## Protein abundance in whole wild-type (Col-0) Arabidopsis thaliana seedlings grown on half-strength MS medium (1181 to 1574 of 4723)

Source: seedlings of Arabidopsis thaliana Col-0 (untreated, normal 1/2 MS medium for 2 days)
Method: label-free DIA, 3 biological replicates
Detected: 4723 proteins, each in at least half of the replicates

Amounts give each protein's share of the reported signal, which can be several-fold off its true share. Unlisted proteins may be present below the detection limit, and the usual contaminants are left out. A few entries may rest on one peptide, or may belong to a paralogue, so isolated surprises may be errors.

gene_name	description	share (ppm)
TIC21	Protein TIC 21, chloroplastic	51
CYN	Cyanate hydratase	51
SDH6	Succinate dehydrogenase subunit 6, mitochondrial	51
DRG3	Developmentally-regulated G-protein 3	51
AT5G08570.1		50
At3g26720	Alpha-mannosidase At3g26720	50
At5g11560	ER membrane protein complex subunit 1	50
PXM16	Insulin-degrading enzyme-like 1, peroxisomal	50
At3g23300	Probable methyltransferase PMT1	50
RGP5	Probable UDP-arabinopyranose mutase 5	50
FC2	Ferrochelatase-2, chloroplastic	50
AT1G56050.1		50
TGG2	Myrosinase 2	50
PIP2-6	Probable aquaporin PIP2-6	50
At1g74260	Probable phosphoribosylformylglycinamidine synthase, chloroplastic/mitochondrial	50
BCA5	Beta carbonic anhydrase 5, chloroplastic	50
DAAT	D-amino-acid transaminase, chloroplastic	50
CYC1-1	Cytochrome c1 1, heme protein, mitochondrial	50
PSA3	Photosystem I assembly factor PSA3, chloroplastic	50
AKHSDH2	Bifunctional aspartokinase/homoserine dehydrogenase 2, chloroplastic	50
At1g49750	At1g49750	50
STR4A	Rhodanese-like domain-containing protein 4A, chloroplastic	50
RPN8A	26S proteasome non-ATPase regulatory subunit 7 homolog A	50
At4g31480	Coatomer subunit beta-1	50
ALDH10A9	Aminoaldehyde dehydrogenase ALDH10A9, peroxisomal	49
RCE1	NEDD8-conjugating enzyme Ubc12	49
OEP24B	Outer envelope pore protein 24B, chloroplastic	49
AT1G29250.1		49
PAP8	Probable plastid-lipid-associated protein 8, chloroplastic	49
At1g79260	Peroxynitrite isomerase Rv2717c	49
GAPCP2	Glyceraldehyde-3-phosphate dehydrogenase GAPCP2, chloroplastic	49
OEP37	Outer envelope pore protein 37, chloroplastic	49
At5g13980	Probable alpha-mannosidase At5g13980	49
SAC7	Phosphoinositide phosphatase SAC7	48
ALDH5F1	Succinate-semialdehyde dehydrogenase, mitochondrial	48
DPE1	4-alpha-glucanotransferase DPE1, chloroplastic/amyloplastic	48
GC1	Epimerase family protein SDR39U1 homolog, chloroplastic	48
RPL7AA	Large ribosomal subunit protein eL8z	48
At5g19860	Uncharacterized protein	48
RPL10AB	Large ribosomal subunit protein uL1y	48
AKHSDH1	Bifunctional aspartokinase/homoserine dehydrogenase 1, chloroplastic	48
At5g25754	Eukaryotic translation initiation factor 3 subunit L	48
ARL8D	ADP-ribosylation factor-like protein 8d	48
At5g45170	Haloacid dehalogenase-like hydrolase (HAD) superfamily protein	48
At5g42850	Thioredoxin-like protein Clot	48
APS2	ATP sulfurylase 2	48
LTP2	Non-specific lipid-transfer protein 2	48
ndhH	NAD(P)H-quinone oxidoreductase subunit H, chloroplastic	48
CYP26-2	Peptidyl-prolyl cis-trans isomerase CYP26-2, chloroplastic	48
PMDH1	Malate dehydrogenase 1, peroxisomal	48
APS3	ATP-sulfurylase 3, chloroplastic	48
OASC	Cysteine synthase, mitochondrial	48
ABCI7	Protein ABCI7, chloroplastic	47
At3g55430	glucan endo-1,3-beta-D-glucosidase	47
LTO1	Thiol-disulfide oxidoreductase LTO1	47
At5g14240	Uncharacterized protein At5g14240	47
BGLU22	Beta-glucosidase 22	47
At5g48220	indole-3-glycerol-phosphate synthase	47
AIP1-2	Actin-interacting protein 1-2	47
WHY3	Single-stranded DNA-binding protein WHY3, chloroplastic	47
At1g10510	Emb2004	47
At3g18860	Transducin family protein / WD-40 repeat family protein	47
BOU	Mitochondrial carnitine/acylcarnitine carrier-like protein	47
At1g21065	Uncharacterized protein At1g21065	47
At3g53180	Nodulin / glutamate-ammonia ligase-like protein	47
XK2	Xylulose kinase 2	47
PPI1	Proton pump-interactor 1	47
CCR1	Cinnamoyl-CoA reductase 1	47
OVA3	Glutamate--tRNA ligase, chloroplastic/mitochondrial	47
HISN1B	ATP phosphoribosyltransferase 2, chloroplastic	47
AT1G48860.1		46
GRXC2	Glutaredoxin-C2	46
ndhS	NAD(P)H-quinone oxidoreductase subunit S, chloroplastic	46
At3g44330	Nicalin	46
At3g62530	Uncharacterized protein At3g62530	46
psbH	Photosystem II reaction center protein H	46
GSTZ1	Glutathione S-transferase Z1	46
At2g30695	peptidylprolyl isomerase	46
At4g14930	(thale cress) hypothetical protein	46
BGLU14	Beta-glucosidase 14	46
G6PD2	Glucose-6-phosphate 1-dehydrogenase 2, chloroplastic	46
RABC1	Ras-related protein RABC1	46
FLN2	Fructokinase-like 2, chloroplastic	46
PAF2	Proteasome subunit alpha type-1-B	46
COR47	Dehydrin COR47	46
At3g08943	ARM repeat superfamily protein	46
CIB22	NADH dehydrogenase [ubiquinone] 1 beta subcomplex subunit 9	46
At5g17530	phosphoglucomutase (alpha-D-glucose-1,6-bisphosphate-dependent)	46
SBE2.2	1,4-alpha-glucan-branching enzyme 2-2, chloroplastic/amyloplastic	46
ILL4	IAA-amino acid hydrolase ILR1-like 4	46
ELF5A-3	Eukaryotic translation initiation factor 5A-3	45
EIF(ISO)4E	Eukaryotic translation initiation factor isoform 4E	45
SPDSYN1	Spermidine synthase 1	45
TOL1	TOM1-like protein 1	45
IMDH3	3-isopropylmalate dehydrogenase 3, chloroplastic	45
At5g08530	NADH dehydrogenase [ubiquinone] flavoprotein 1, mitochondrial	45
AT2S4	2S seed storage protein 4	45
RPL24	Large ribosomal subunit protein uL24c	45
At1g80480	CobW C-terminal domain-containing protein	45
SCAMP3	Secretory carrier-associated membrane protein 3	45
At5g08650	Translation factor GUF1 homolog, chloroplastic	45
COX6B-1	Cytochrome c oxidase subunit 6b-1	45
AT5G08060.1		45
XTH6	Probable xyloglucan endotransglucosylase/hydrolase protein 6	45
At2g21385	Uncharacterized protein	45
RPN9A	26S proteasome non-ATPase regulatory subunit 13 homolog A	45
MAGO	Protein mago nashi homolog	44
KEA2	K(+) efflux antiporter 2, chloroplastic	44
OVA1	Methionine--tRNA ligase, chloroplastic/mitochondrial	44
At5g26710	Glutamate--tRNA ligase, cytoplasmic	44
CGS1	Cystathionine gamma-synthase 1, chloroplastic	44
PAP9	Probable plastid-lipid-associated protein 9, chloroplastic	44
At4g33760	Aspartate--tRNA ligase, chloroplastic/mitochondrial	44
RABD1	Ras-related protein RABD1	44
At5g10920	Argininosuccinate lyase, chloroplastic	44
MAM1	Methylthioalkylmalate synthase 1, chloroplastic	44
RH11	DEAD-box ATP-dependent RNA helicase 11	44
GLP4	Germin-like protein subfamily 2 member 1	44
HP30-2	Chloroplastic import inner membrane translocase subunit HP30-2	44
KEA1	K(+) efflux antiporter 1, chloroplastic	44
FER4	Ferritin-4, chloroplastic	44
CBSX2	CBS domain-containing protein CBSX2, chloroplastic	44
VHA-a2	V-type proton ATPase subunit a2	43
PATL3	Patellin-3	43
SYP71	Syntaxin-71	43
At2g18990	Thioredoxin domain-containing protein 9 homolog	43
BOLA4	Protein BOLA4, chloroplastic/mitochondrial	43
STR2	Thiosulfate/3-mercaptopyruvate sulfurtransferase 2	43
NSF	Vesicle-fusing ATPase	43
RPL10AA	Large ribosomal subunit protein uL1z	43
SDH5	Succinate dehydrogenase subunit 5, mitochondrial	43
FSD2	Superoxide dismutase [Fe] 2, chloroplastic	43
CLPT1	ATP-dependent Clp protease ATP-binding subunit CLPT1, chloroplastic	43
SCPL26	Serine carboxypeptidase-like 26	43
At1g52730	Serine-threonine kinase receptor-associated protein	43
LA1	La protein 1	42
PUMPKIN	Uridylate kinase PUMPKIN, chloroplastic	42
TIF3K1	Eukaryotic translation initiation factor 3 subunit K	42
ALDH3F1	Aldehyde dehydrogenase family 3 member F1	42
PFK7	ATP-dependent 6-phosphofructokinase 7	42
At3g15680	At3g15680	42
PAL1	Phenylalanine ammonia-lyase 1	42
ORP3A	Oxysterol-binding protein-related protein 3A	42
VSR4	Vacuolar-sorting receptor 4	42
AT4G39960.1		42
PTAC5	Protein disulfide isomerase pTAC5, chloroplastic	42
KAT1	3-ketoacyl-CoA thiolase 1, peroxisomal	42
At3g27570	AT3g27570/MMJ24_12	42
PUR7	Phosphoribosylaminoimidazole-succinocarboxamide synthase, chloroplastic	42
FTRC	Ferredoxin-thioredoxin reductase catalytic chain, chloroplastic	42
UGT74F2	UDP-glycosyltransferase 74F2	42
GATB	Glutamyl-tRNA(Gln) amidotransferase subunit B, chloroplastic/mitochondrial	42
RPL35B	Large ribosomal subunit protein uL29y	41
ACX4	Acyl-coenzyme A oxidase 4, peroxisomal	41
RRP41	Exosome complex component RRP41 homolog	41
SAG13	Senescence-associated protein 13	41
At3g46280	Uncharacterized protein At3g46280	41
At1g07750	AT1G07750 protein	41
ALAAT2	Alanine aminotransferase 2, mitochondrial	41
BXL7	Probable beta-D-xylosidase 7	41
NMT1	Glycylpeptide N-tetradecanoyltransferase 1	40
At4g39280	Phenylalanine--tRNA ligase alpha subunit, cytoplasmic	40
RABA2A	Ras-related protein RABA2a	40
AT4G22010.1		40
OHP2	Light-harvesting complex-like protein OHP2, chloroplastic	40
OTU2	OVARIAN TUMOR DOMAIN-containing deubiquitinating enzyme 2	40
GLY3	Persulfide dioxygenase ETHE1 homolog, mitochondrial	40
TL20.3	Thylakoid lumenal protein TL20.3, chloroplastic	40
P5CSB	Delta-1-pyrroline-5-carboxylate synthase B	40
CHI3	Probable chalcone--flavanone isomerase 3	40
RPS7B	Small ribosomal subunit protein eS7y	40
PCS1	Glutathione gamma-glutamylcysteinyltransferase 1	40
At2g28790	Pathogenesis-related thaumatin superfamily protein	40
ALDH6B2	Methylmalonate-semialdehyde dehydrogenase [acylating], mitochondrial	40
RABB1C	Ras-related protein RABB1c	40
At3g13860	Chaperonin CPN60-like 2, mitochondrial	40
KCR1	Very-long-chain 3-oxoacyl-CoA reductase 1	40
SCPL35	Serine carboxypeptidase-like 35	40
PNSB2	Photosynthetic NDH subunit of subcomplex B 2, chloroplastic	40
SPS2	Solanesyl diphosphate synthase 2, chloroplastic	40
At5g51830	Probable fructokinase-7	40
ACX3	Acyl-coenzyme A oxidase 3, peroxisomal	40
REC2	Protein REDUCED CHLOROPLAST COVERAGE 2	40
ECR	Very-long-chain enoyl-CoA reductase	39
TPR1	Topless-related protein 1	39
At1g69510	cAMP-regulated phosphoprotein 19-related protein	39
At3g03920	Putative H/ACA ribonucleoprotein complex subunit 1-like protein 1	39
AT3G55200.1		39
At4g20830	Berberine bridge enzyme-like 19	39
RNJ	Ribonuclease J	39
RABG3E	Ras-related protein RABG3e	39
ACBP4	Acyl-CoA-binding domain-containing protein 4	39
ABCI8	Iron-sulfur cluster assembly SufBD family protein ABCI8, chloroplastic	39
ASA2	Anthranilate synthase alpha subunit 2, chloroplastic	39
PRP19B	Pre-mRNA-processing factor 19 homolog 2	39
SS3	Starch synthase 3, chloroplastic/amyloplastic	39
CLPP2	ATP-dependent Clp protease proteolytic subunit 2, mitochondrial	39
PER27	Peroxidase 27	39
FKBP65	Peptidyl-prolyl cis-trans isomerase FKBP65	39
PGD2	6-phosphogluconate dehydrogenase, decarboxylating 2	39
At4g19880	Uncharacterized protein At4g19880	39
At1g21680	DPP6 N-terminal domain-like protein	39
SMD3B	Small nuclear ribonucleoprotein SmD3b	39
RPN3A	26S proteasome non-ATPase regulatory subunit 3 homolog A	39
OOP	Organellar oligopeptidase A, chloroplastic/mitochondrial	38
AT5G56350.1		38
At3g29185	Uncharacterized protein At3g29185	38
CPN60B2	Chaperonin 60 subunit beta 2, chloroplastic	38
FKFBP	6-phosphofructo-2-kinase/fructose-2,6-bisphosphatase	38
AKR4C10	Aldo-keto reductase family 4 member C10	38
AHASS1	Acetolactate synthase small subunit 1, chloroplastic	38
RPP1A	Large ribosomal subunit protein P1w	38
EBM	Mannosylglycoprotein endo-beta-mannosidase	38
At5g13030	Selenoprotein O	38
SUFE1	SufE-like protein 1, chloroplastic/mitochondrial	38
At3g60340	Palmitoyl-protein thioesterase 1	38
HISN4	Imidazole glycerol phosphate synthase hisHF, chloroplastic	38
TPT	Triose phosphate/phosphate translocator TPT, chloroplastic	38
EDD1	Glycine--tRNA ligase, chloroplastic/mitochondrial 2	38
At3g63000	NPL4-like protein 1	38
At5g39410	Probable mitochondrial saccharopine dehydrogenase-like oxidoreductase At5g39410	38
At2g18110	Elongation factor 1-delta 2	38
UVR8	Ultraviolet-B receptor UVR8	38
LTA3	Dihydrolipoyllysine-residue acetyltransferase component 1 of pyruvate dehydrogenase complex, mitochondrial	38
UGT74D1	UDP-glycosyltransferase 74D1	38
At2g20760	Clathrin light chain 1	38
UEV1D	Ubiquitin-conjugating enzyme E2 variant 1D	37
PGIP1	Polygalacturonase inhibitor 1	37
SPP	Stromal processing peptidase, chloroplastic	37
At3g08740	Elongation factor P (EF-P) family protein	37
AIM1	Peroxisomal fatty acid beta-oxidation multifunctional protein AIM1	37
At5g16400	Thioredoxin F2, chloroplastic	37
At3g06035	Uncharacterized GPI-anchored protein At3g06035	37
AP2M	AP-2 complex subunit mu	37
ENODL14	Early nodulin-like protein 14	37
At5g12940	Leucine-rich repeat-containing N-terminal plant-type domain-containing protein	37
At1g50450	Saccharopine dehydrogenase NADP binding domain-containing protein	37
BIG5	Brefeldin A-inhibited guanine nucleotide-exchange protein 5	37
CHL	Chloroplastic lipocalin	37
CYTB5-D	Cytochrome B5 isoform D	37
U2A'	U2 small nuclear ribonucleoprotein A'	37
CITRX	Thioredoxin-like protein CITRX, chloroplastic	37
IGMT5	Indole glucosinolate O-methyltransferase 5	37
YBEY	Endoribonuclease YBEY, chloroplastic	37
KDSA1	2-dehydro-3-deoxyphosphooctonate aldolase 1	37
PAB8	Polyadenylate-binding protein 8	37
PP2AB1	Serine/threonine protein phosphatase 2A 55 kDa regulatory subunit B alpha isoform	37
UXS2	UDP-glucuronic acid decarboxylase 2	37
GER2	Putative GDP-L-fucose synthase 2	37
At3g59980	(thale cress) hypothetical protein	37
At1g18070	T10F20.8 protein	37
PER39	Peroxidase 39	37
At1g04040	At1g04040/F21M11_2	37
DGR1	Protein DUF642 L-GALACTONO-1,4-LACTONE-RESPONSIVE GENE 1	37
FKBP62	Peptidyl-prolyl cis-trans isomerase FKBP62	37
RABG3A	Ras-related protein RABG3a	36
SLY1	SEC1 family transport protein SLY1	36
DXS	1-deoxy-D-xylulose-5-phosphate synthase, chloroplastic	36
FC1	Ferrochelatase-1, chloroplastic/mitochondrial	36
At1g33600	Leucine-rich repeat (LRR) family protein	36
At1g01800	NAD(P)-binding Rossmann-fold superfamily protein	36
P67	Pentatricopeptide repeat-containing protein At4g16390, chloroplastic	36
IDH1	Isocitrate dehydrogenase [NAD] regulatory subunit 1, mitochondrial	36
CBR1	NADH--cytochrome b5 reductase 1	36
At3g07670	Rubisco methyltransferase family protein	36
FLK	Flowering locus K homology domain	36
ndhM	NAD(P)H-quinone oxidoreductase subunit M, chloroplastic	36
CLO	110 kDa U5 small nuclear ribonucleoprotein component CLO	36
DHDPS2	4-hydroxy-tetrahydrodipicolinate synthase 2, chloroplastic	36
FSD3	Superoxide dismutase [Fe] 3, chloroplastic	36
At5g62340	(thale cress) hypothetical protein	36
CHC2	Clathrin heavy chain 2	36
NIFU3	NifU-like protein 3, chloroplastic	36
OSCA3.1	Hyperosmolality-gated Ca2+ permeable channel 3.1	36
UGT71B1	UDP-glycosyltransferase 71B1	36
GGR	Heterodimeric geranylgeranyl pyrophosphate synthase small subunit, chloroplastic	36
EMB1144	Chorismate synthase, chloroplastic	35
UCRQ-1	Cytochrome b-c1 complex subunit 8-1, mitochondrial	35
GET3B	ATPase GET3B	35
HXK1	Hexokinase-1	35
NFS2	Cysteine desulfurase 1, chloroplastic	35
MFP1	MAR-binding filament-like protein 1	35
At3g03100	Probable NADH dehydrogenase [ubiquinone] 1 alpha subcomplex subunit 12	35
ALDH3I1	Aldehyde dehydrogenase family 3 member I1, chloroplastic	35
AT2G32090.1		35
HIPP25	Heavy metal-associated isoprenylated plant protein 25	35
TIF3C1	Eukaryotic translation initiation factor 3 subunit C	35
CAO	Signal recognition particle 43 kDa protein, chloroplastic	35
At1g67350	At1g67350	35
RBP47A	Polyadenylate-binding protein RBP47A	35
PRMT13	Probable histone-arginine methyltransferase 1.3	35
SSL12	Protein STRICTOSIDINE SYNTHASE-LIKE 12	35
RPT5B	26S proteasome regulatory subunit 6A homolog B	35
MPK4	Mitogen-activated protein kinase 4	35
EMB2247	Valine--tRNA ligase, chloroplastic/mitochondrial 2	35
GGPPS1	Heterodimeric geranylgeranyl pyrophosphate synthase large subunit 1, chloroplastic	35
RACK1B	Small ribosomal subunit protein RACK1y	35
EIF6-2	Eukaryotic translation initiation factor 6-2	35
RABF2B	Ras-related protein RABF2b	35
AT5G17710.1		34
OEP80	Outer envelope protein 80, chloroplastic	34
At4g13780	Methionine--tRNA ligase, cytoplasmic	34
MAP1B	Methionine aminopeptidase 1B, chloroplastic	34
AER	NADPH-dependent oxidoreductase 2-alkenal reductase	34
At2g17340	Damage-control phosphatase At2g17340	34
SEC13B	Protein transport protein SEC13 homolog B	34
At5g58490	NAD-dependent epimerase/dehydratase domain-containing protein	34
RPL38A	Large ribosomal subunit protein eL38z/eL38y	34
FLN1	Fructokinase-like 1, chloroplastic	34
GAL1	Galactokinase	34
CLB	Calcium-dependent lipid-binding protein	34
FDC2	Ferredoxin C 2, chloroplastic	34
At4g18440	Adenylosuccinate lyase	34
HIR1	Hypersensitive-induced response protein 1	34
AT5G41970.1		34
DJA6	Chaperone protein dnaJ A6, chloroplastic	34
PHOT1	Phototropin-1	34
MIRO1	Mitochondrial Rho GTPase 1	34
GAMMACA3	Gamma carbonic anhydrase 3, mitochondrial	34
At5g24690	Uncharacterized protein At5g24690	34
AGT2	Alanine--glyoxylate aminotransferase 2 homolog 1, mitochondrial	34
At4g26870	Aspartate--tRNA ligase 1, cytoplasmic	34
MAP65-1	65-kDa microtubule-associated protein 1	34
UGD2	UDP-glucose 6-dehydrogenase 2	33
TRN1	Transportin-1	33
AHASS2	Acetolactate synthase small subunit 2, chloroplastic	33
PK	Pyridoxal kinase	33
At5g44380	Berberine bridge enzyme-like 24	33
At5g22320	Leucine-rich repeat (LRR) family protein	33
CEQORH	Chloroplast envelope quinone oxidoreductase homolog	33
ATHX	Thioredoxin X, chloroplastic	33
ASD1	Alpha-L-arabinofuranosidase 1	33
At1g57770	FAD/NAD(P)-binding oxidoreductase family protein	33
At5g53140	Probable protein phosphatase 2C 76	33
HPCA1	Leucine-rich repeat receptor protein kinase HPCA1	33
At1g65270	ER membrane protein complex subunit 10	33
DDI1	Protein DNA-DAMAGE INDUCIBLE 1	33
At3g02760	Histidine--tRNA ligase, cytoplasmic	33
At4g23680	Bet v I/Major latex protein domain-containing protein	33
At1g62020	Coatomer subunit alpha-1	33
UBC36	Ubiquitin-conjugating enzyme E2 36	33
P2	NADP-dependent alkenal double bond reductase P2	33
At1g29040	50S ribosomal protein L34	33
RPN2A	26S proteasome non-ATPase regulatory subunit 1 homolog A	33
AT3G12670.1		33
At4g22690	Putative cytochrome P450 protein	33
At2g03510	Expressed protein	32
At3g07810	Putative RNA-binding protein	32
At1g02475	Polyketide cyclase/dehydrase and lipid transport superfamily protein	32
PDS	15-cis-phytoene desaturase, chloroplastic/chromoplastic	32
At3g62790	NADH dehydrogenase [ubiquinone] iron-sulfur protein 5-B	32
FKBP17-2	Peptidyl-prolyl cis-trans isomerase FKBP17-2, chloroplastic	32
FMT	Clustered mitochondria protein	32
At4g13200	Uncharacterized protein At4g13200, chloroplastic	32
BSL2	Serine/threonine-protein phosphatase BSL2	32
PAE11	Pectin acetylesterase 11	32
PTI11	PTI1-like tyrosine-protein kinase 1	32
IMPA1	Importin subunit alpha-1	32
CSN3	COP9 signalosome complex subunit 3	32
ACC1	Acetyl-CoA carboxylase 1	32
STL2P	SEC12-like protein 2	32
ORP1A	Oxysterol-binding protein-related protein 1A	32
SFR2	Galactolipid galactosyltransferase SFR2, chloroplastic	32
PHB1	Prohibitin-1, mitochondrial	32
At2g40660	Nucleic acid-binding, OB-fold-like protein	32
AT5G60160.1		32
TIF3E1	Eukaryotic translation initiation factor 3 subunit E	32
APP1	Aminopeptidase P1	32
IGPS	Indole-3-glycerol phosphate synthase, chloroplastic	32
At5g19370	Rhodanese-like/PpiC domain-containing protein 12, chloroplastic	32
RPL32A	Large ribosomal subunit protein eL32z	32
At3g50270	HXXXD-type acyl-transferase family protein	32
AL7	PHD finger protein ALFIN-LIKE 7	32
ACA4	Calcium-transporting ATPase 4, plasma membrane-type	32
RPL36A	Large ribosomal subunit protein eL36z	32
SEC8	Exocyst complex component SEC8	32
FZL	Probable transmembrane GTPase FZO-like, chloroplastic	31
MURE	UDP-N-acetylmuramoyl-L-alanyl-D-glutamate--2,6-diaminopimelate ligase MurE homolog, chloroplastic	31
MSBP2	Membrane steroid-binding protein 2	31
GLU2	Ferredoxin-dependent glutamate synthase 2, chloroplastic	31
NUDT14	Nudix hydrolase 14, chloroplastic	31
At5g02050	At5g02050	31
AT1G71920.1		31
ndhN	NAD(P)H-quinone oxidoreductase subunit N, chloroplastic	31
TRM112A	Multifunctional methyltransferase subunit TRM112 homolog A	31
VSR1	Vacuolar-sorting receptor 1	31
At1g72550	Phenylalanine--tRNA ligase beta subunit, cytoplasmic	31
FIB2	rRNA 2'-O-methyltransferase fibrillarin 2	31
At5g64460	Phosphoglycerate mutase-like protein 1	31
At1g02150	Pentatricopeptide repeat-containing protein At1g02150	31
GYRBM	DNA gyrase subunit B, mitochondrial	31
RABA5A	Ras-related protein RABA5a	31
OPR3	12-oxophytodienoate reductase 3	31
VLN3	Villin-3	31